Danio rerio ppp6r2b (Protein phosphatase 6, regulatory subunit 2b)

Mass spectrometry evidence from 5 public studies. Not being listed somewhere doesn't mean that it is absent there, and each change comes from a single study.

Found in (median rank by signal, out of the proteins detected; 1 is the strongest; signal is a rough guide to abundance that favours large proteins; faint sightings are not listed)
gastrointestinal tract; rank 670 of 1700 (1 study)
eye; rank 1300 of 2700 (1 study)
liver; rank 3300 of 5200 (1 study)
embryo; rank 4300 of 7700 (1 study)
PAC2 cells; rank 4100 of 6400 (1 study)